## Polar metabolites of whole mouse brain (wild type, HILIC LC-MS)

Whole brains from adult wild-type mice of both sexes were snap frozen, powdered and extracted in cold 80% methanol for polar metabolite profiling by HILIC LC-MS. The mice served as controls for a study of the lysine-catabolic enzyme ALDH7A1.

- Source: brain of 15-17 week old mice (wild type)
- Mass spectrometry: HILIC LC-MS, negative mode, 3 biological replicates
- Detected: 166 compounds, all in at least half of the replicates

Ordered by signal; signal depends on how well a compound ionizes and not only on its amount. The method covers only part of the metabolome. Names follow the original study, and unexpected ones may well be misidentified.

rank	molecule
1	Lactic acid
2	Creatine
3	N-Acetylaspartic acid
4	Carnitine
5	GABA
6	Glutamine
7	CAR 2:0
8	Adenosine
9	Choline
10	AMP or dGMP
11	Ascorbic acid
12	Phosphocholine
13	Glycerophosphocholine
14	Taurine
15	Pantothenic acid
16	Glutamic acid
17	Nicotinamide
18	Aspartic acid
19	Arginine
20	Succinic acid
21	Glutathione
22	Proline
23	Malic acid
24	CAR 4:0
25	Adenine
26	Phosphoethanolamine
27	Methylthioadenosine
28	Inosine
29	NAD+
30	CAR 3:0
31	GMP
32	Carnosine
33	Tyrosine
34	Acetylcholine
35	Uridine
36	Deoxycarnitine
37	ADP or dGDP
38	Glutathione disulfide
39	N6,N6,N6-Trimethyllysine
40	Alanine or Sarcosine
41	Hypoxanthine
42	4-Hydroxyproline
43	Cytidine
44	2-Hydroxyglutaric acid
45	Lysine
46	Guanosine
47	Threonine
48	Glucose 6-phosphate
49	Methionine
50	UDP-N-Acetylgalactosamine or UDP-N-Acetylglucosamine
51	Valine
52	IMP
53	CDP-Choline
54	NADH
55	UDP-Glucose or UDP-Galactose
56	CDP-Ethanolamine
57	CAR 5:0
58	Ribose 5-phosphate
59	N-Acetylglutamic acid
60	CAR 5:0-DC
61	UMP
62	Tryptophan
63	Glycine
64	Serine
65	S-Adenosylhomocysteine
66	1-Methyladenosine
67	GDP
68	Octopamine
69	N-Acetylalanine
70	Xanthine
71	Cytosine
72	Cystathionine
73	Dimethylarginine
74	Phosphocreatine
75	Pyroglutamic acid
76	Citrulline
77	Fumaric acid
78	4-Guanidinobutanoic acid
79	Glycerol 3-phosphate
80	ATP or dGTP
81	Asparagine
82	CMP
83	cAMP
84	N6-Acetyllysine
85	ADP-ribose
86	4-Acetamidobutanoic acid
87	2-Aminoadipic acid
88	S-Adenosylmethionine
89	GDP-Mannose
90	Ornithine
91	2-Hydroxyisobutyric acid
92	CAR 16:0
93	CAR 12:0
94	cis-Aconitic acid
95	Deoxyadenosine
96	1-Methylnicotinamide
97	UDP
98	Citric acid or Isocitric acid
99	NADP+
100	Ethyl 3-ureidopropionate
101	Saccharopine
102	N-Acetylasparagine
103	Leucine
104	Argininosuccinic acid
105	UDP-glucuronic acid
106	N-Formylmethionine
107	Hypotaurine
108	2-Oxoglutaric acid
109	GTP
110	Thymidine
111	beta-Alanine
112	Fructose bisphosphate
113	Riboflavin
114	Guanine
115	Deoxyuridine
116	2-Hydroxyphenylacetic acid or Guaiacol or Mandelic acid
117	N-Acetylmethionine
118	Isoleucine
119	Glyceric acid
120	beta-Glycerophosphoric acid
121	3-Methylhistidine
122	1-Methylhistidine
123	Uracil
124	Allantoin
125	Fructose 6-phosphate
126	Orotic acid
127	3-Hydroxy-3-methylglutaric acid
128	3-(2-Hydroxyphenyl)propanoic acid
129	Xanthosine
130	NADPH
131	Threitol
132	Oxalic acid
133	2-Aminoisobutyric acid
134	AICAR
135	4-Pyridoxic acid
136	Phosphoserine
137	10-Hydroxydecanoic acid
138	N-Acetylphenylalanine
139	Imidazoleacetic acid
140	Indole-3-lactic acid
141	N-Acetyltryptophan
142	N-Acetylglycine
143	2,3-Dihydroxybenzoic acid
144	Creatinine
145	2-Phosphoglyceric acid
146	3-Phosphoglyceric acid
147	6-Phosphogluconic acid
148	XMP
149	Gluconic acid or Gluconolactone
150	Dehydroascorbic acid
151	N-Acetylcysteine
152	Tartaric acid
153	dTDP-Glucose
154	Anserine
155	Glucosaminic acid
156	Phosphoenolpyruvic acid
157	Dihydrobiopterin
158	Ethylmalonic acid
159	Dihydroxyacetone phosphate
160	Maleic acid
161	6-Oxopipecolic acid
162	CDP
163	Methylglutaric acid
164	Nicotinic acid
165	3-Methyl-2-oxobutanoic acid
166	2,3-Bisphosphoglyceric acid

Besides lactate and creatine, the neuron-enriched N-acetylaspartate and the neurotransmitters GABA and glutamate rank high, and acetylcholine is detected. Lactate rises quickly after death, so its high rank may partly reflect post-mortem glycolysis.